Title: Syntaxin-10 (STX10) in Homo sapiens [O60499] (entries 1 to 163 of 326)

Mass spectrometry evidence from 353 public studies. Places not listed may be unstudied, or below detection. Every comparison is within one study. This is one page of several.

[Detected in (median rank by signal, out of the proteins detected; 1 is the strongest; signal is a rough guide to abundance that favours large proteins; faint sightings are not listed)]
  stem cell-derived islets; #1500 of 4700 (1 study)
  soleus muscle; #1700 of 5800 (1 study)
  OV231 cells; #2000 of 7200 (1 study)
  colorectal cancer organoids; #2000 of 6400 (1 study)
  1321N1 cells; #2700 of 11000 (1 study)
  Hs 578T cells; #2100 of 5800 (1 study)
  proximal tubular epithelial cells; #2300 of 6400 (1 study)
  mesenchymal stem cells; #2300 of 6300 (1 study)
  A375R cells; #2200 of 5600 (1 study)
  HFE145 cells; #1500 of 2400 (1 study)
  OV81.2 cells; #2700 of 7200 (1 study)
  LS174T cells; #2400 of 6000 (1 study)
  KM12L4a cells; #2400 of 5600 (1 study)
  IMR-90 cells; #2800 of 7500 (1 study)
  SNU-387 cells; #2500 of 6300 (2 studies, 2500 to 2600)
  Flp-In 293 cells; #2800 of 7700 (1 study)
  umbilical vein endothelial cells; #2700 of 6500 (1 study)
  vertebra bone marrow; #2400 of 5400 (1 study)
  PSN1 cells; #3200 of 8900 (1 study)
  NCI-H929 cells; #3200 of 8500 (1 study)
  T-ALL cells; #3100 of 7500 (1 study)
  monocytes; #2200 of 3900 (1 study)
  HL-60 cells; #2700 of 5600 (2 studies, 2500 to 2900)
  PC-3 cells; #3100 of 7500 (5 studies, 1400 to 4800)
  transplanted colon organoids; #2500 of 4700 (1 study)
  HCT-15 cells; #2800 of 5900 (2 studies, 2400 to 3200)
  PEO1 cells; #2900 of 6300 (1 study)
  SK-MEL-239 cells; #2500 of 4700 (1 study)
  BT-549 cells; #2200 of 3400 (1 study)
  AMO-1 cells; #2700 of 5300 (1 study)
  KBM-7 cells; #3200 of 7500 (1 study)
  JJN-3 cells; #3400 of 8400 (1 study)
  SK-N-BE(2) cells; #3000 of 6600 (2 studies, 2700 to 3300)
  OVSAHO cells; #2600 of 5000 (1 study)
  A673 cells; #3000 of 6300 (1 study)
  UM-UC-3 cells; #2100 of 3100 (1 study)
  HCT116 cells; #3000 of 6300 (21 studies, middle half 2700 to 3900)
  glioblastoma primary cells; #2100 of 3200 (1 study)
  H1299 cells; #3300 of 7500 (2 studies, 2600 to 4100)
  jejunal mucosa; #3100 of 6400 (1 study)
  Huh7 cells; #3400 of 7500 (8 studies, middle half 2700 to 4300)
  colon organoids; #3400 of 7500 (1 study)
  DLD-1 cells; #3500 of 7800 (4 studies, 2400 to 3800)
  U-87 MG cells; #3500 of 7900 (2 studies, 2900 to 4100)
  leukemic stem/progenitor cells; #3500 of 7800 (1 study)
  mobilized peripheral blood CD34+ cells; #3600 of 8300 (1 study)
  THP-1 macrophages; #3000 of 5500 (3 studies, 2700 to 3900)
  SK-MEL-28 cells; #4100 of 11000 (1 study)
  HT-1080 cells; #3200 of 6600 (4 studies, 2300 to 4800)
  bone marrow mesenchymal progenitor cells; #2300 of 3500 (1 study)
  microglia; #3400 of 7200 (1 study)
  A2780 cells; #3200 of 6300 (2 studies, 3200 to 3300)
  22Rv1 cells; #3200 of 6100 (2 studies, 1600 to 4700)
  breast tumor; #3100 of 5800 (2 studies, 2900 to 3300)
  pericytes (Homo sapiens with Severe acute respiratory syndrome coronavirus 2); #3300 of 6500 (1 study)
  dermal fibroblasts; #3200 of 6100 (4 studies, 1900 to 4100)
  liver; #3200 of 5800 (2 studies, 2600 to 3700)
  HT-29 cells; #3900 of 9100 (3 studies, 3100 to 6100)
  HepG2 cells; #3500 of 7300 (8 studies, middle half 3000 to 4600)
  SK-OV-3 cells; #2900 of 4900 (2 studies)
  CD4+ T cells; #3700 of 7700 (2 studies, 2400 to 5000)
  SH-SY5Y cells; #3700 of 7500 (11 studies, middle half 3200 to 4900)
  ES-2 cells; #2900 of 4800 (1 study)
  fibroblasts (Homo sapiens with Human betaherpesvirus 5); #3500 of 6900 (1 study)
  MFM223 and MDA-MB-231 cells; #3600 of 6900 (1 study)
  cardiac organoids; #2700 of 3900 (1 study)
  pancreatic cancer cells; #3600 of 7000 (2 studies, 3500 to 3700)
  colorectal adenoma; #3400 of 6300 (2 studies, 2800 to 4000)
  U1 cells (Homo sapiens with Human immunodeficiency virus 1); #3500 of 6400 (1 study)
  Ewing sarcoma cells; #3700 of 7300 (1 study)
  KM12 cells; #3200 of 5500 (2 studies, 2700 to 3700)
  CaOV3 cells; #3100 of 5000 (1 study)
  SK-MEL-2 cells; #3500 of 6600 (1 study)
  iPSC-derived macrophages; #3700 of 7200 (2 studies, 2700 to 4700)
  monocyte-derived macrophages; #3400 of 5800 (4 studies, 2800 to 4100)
  brain microvascular endothelial cells; #3600 of 6500 (2 studies, 3500 to 3600)
  DKFZ-BT40 cells; #3300 of 5600 (1 study)
  bile duct; #3000 of 4600 (1 study)
  SK-N-SH cells (Homo sapiens with Severe acute respiratory syndrome coronavirus 2); #3000 of 4600 (1 study)
  LM3 cells; #3200 of 5300 (1 study)
  OVCAR-3 cells; #4100 of 8700 (2 studies, 3000 to 5300)
  neutrophils; #3200 of 5000 (1 study)
  Ramos cells; #3700 of 6800 (1 study)
  pericytes (Homo sapiens with Human immunodeficiency virus 1 with Severe acute respiratory syndrome coronavirus 2); #3600 of 6500 (1 study)
  U937 cells; #3600 of 6400 (3 studies, 2700 to 5000)
  pancreas; #3300 of 5500 (2 studies, 2900 to 3800)
  BT-20 cells; #4100 of 8100 (1 study)
  H460 cells; #3600 of 6500 (1 study)
  EBC-1 cells; #3200 of 5000 (2 studies, 1900 to 4500)
  SUM159PT cells; #3600 of 6400 (3 studies, 3000 to 3900)
  lymphoma cell lines; #4400 of 9100 (1 study)
  KYSE-270 cells; #4200 of 8300 (1 study)
  N/TERT-1 keratinocytes; #3800 of 6900 (1 study)
  A375 cells; #3600 of 6000 (9 studies, middle half 2700 to 3800)
  MCF-7 cells; #4000 of 7600 (10 studies, middle half 3900 to 4300)
  MDA-MB-468 cells; #3800 of 6700 (3 studies, 2600 to 5000)
  MDA-MB-231 cells; #3500 of 5700 (8 studies, middle half 2300 to 3800)
  fibroblasts; #3900 of 7200 (2 studies, 3700 to 4200)
  MEG-01 cells; #4000 of 7300 (2 studies, 3200 to 4800)
  glioma stem cells; #4300 of 8500 (2 studies)
  peripheral blood mononuclear cells; #3600 of 5900 (3 studies, 3000 to 4000)
  H441 cells; #4100 of 7700 (2 studies, 3300 to 4900)
  OECM-1 cells; #3800 of 6700 (1 study)
  Ishikawa cells; #3900 of 6800 (1 study)
  ovarian tumor; #4500 of 8900 (1 study)
  HMC3 cells; #4200 of 8100 (2 studies, 3400 to 5100)
  endothelial colony forming cells; #4300 of 8300 (1 study)
  RKO cells; #4100 of 7400 (1 study)
  jejunal enteroids; #3900 of 6700 (1 study)
  THP-1 cells; #3700 of 6000 (1 study)
  aortic smooth muscle cells; #3500 of 5300 (1 study)
  NCI-H1975 cells; #4300 of 7900 (1 study)
  ARPE-19 cells; #3900 of 6600 (2 studies, 2800 to 5000)
  skin organoid epidermis; #4000 of 7100 (1 study)
  A549 cells; #4200 of 7700 (10 studies, middle half 3000 to 4400)
  HEK293T cells; #4100 of 7300 (15 studies, middle half 3600 to 4500)
  prostate cancer organoids; #4100 of 7100 (1 study)
  A549 cells (Homo sapiens with Influenza A virus); #4500 of 8600 (3 studies, 3800 to 5200)
  HAP1 cells; #4200 of 7200 (7 studies, 3100 to 6000)
  IGROV1 cells; #3500 of 5200 (1 study)
  NCI-H2030 cells; #3900 of 6200 (1 study)
  valve interstitial cells; #4300 of 7600 (1 study)
  NALM-6 cells; #4500 of 8100 (1 study)
  T-REx-293 cells; #4700 of 8900 (1 study)
  MCF10A cells; #4200 of 7300 (4 studies, 3500 to 4800)
  aortic endothelial cells; #4600 of 8600 (1 study)
  GP2d cells; #3900 of 6200 (1 study)
  HCCLM3 cells; #3800 of 5800 (1 study)
  vertebra; #3800 of 5700 (1 study)
  MV4-11 cells; #4600 of 8400 (2 studies, 3000 to 6200)
  BT-474 cells; #4500 of 8000 (2 studies, 4100 to 4900)
  SK-MEL-147 cells; #4500 of 8000 (1 study)
  skin; #3700 of 5400 (1 study)
  BE(2)-C cells; #4300 of 7400 (1 study)
  kidney; #4000 of 6400 (1 study)
  MIA PaCa-2 cells; #3800 of 5600 (4 studies, 3200 to 4600)
  DKFZ-BT66 cells; #3800 of 5700 (1 study)
  RCC4 cells; #4000 of 6300 (1 study)
  pelvis; #3700 of 5400 (1 study)
  U2OS cells; #4500 of 8000 (5 studies, 3500 to 5400)
  T24 cells; #3900 of 5700 (3 studies, 1600 to 4000)
  colon goblet cells; #4200 of 6800 (1 study)
  kidney tubular epithelial cells; #4900 of 9200 (1 study)
  K562 cells; #4300 of 7000 (8 studies, middle half 4000 to 4500)
  A549-ACE2 cells (Homo sapiens with Severe acute respiratory syndrome coronavirus 2); #4100 of 6300 (1 study)
  cancer-associated fibroblasts; #4100 of 6400 (1 study)
  adrenal gland; #4300 of 6900 (2 studies, 3600 to 4900)
  SK-N-BE(2) cells (Homo sapiens with Human alphaherpesvirus 3); #3800 of 5600 (1 study)
  A549 cells (Homo sapiens with Human adenovirus C serotype 5); #3900 of 5600 (1 study)
  SKOV3-IP1 cells; #4100 of 6300 (1 study)
  LS180 cells; #5400 of 11000 (1 study)
  A549-ACE2 cells; #4100 of 6300 (1 study)
  cancer cell lines; #4300 of 6900 (2 studies, 3900 to 4700)
  cervical squamous cell carcinoma cells; #4100 of 6300 (1 study)
  brain endothelial cells; #4800 of 8500 (1 study)
  peripheral blood leukemia cells; #3900 of 5600 (1 study)
  HEK293 cells; #4500 of 7500 (15 studies, middle half 4000 to 4900)
  pericytes; #4200 of 6500 (1 study)
  kidney endothelial cells; #4900 of 8500 (1 study)
  LPS141 cells; #4300 of 6600 (1 study)
  HEK293 Flp-In cells; #4900 of 8400 (1 study)
  cultured cancer cells; #4800 of 8300 (1 study)
  T47D cells; #4100 of 5900 (1 study)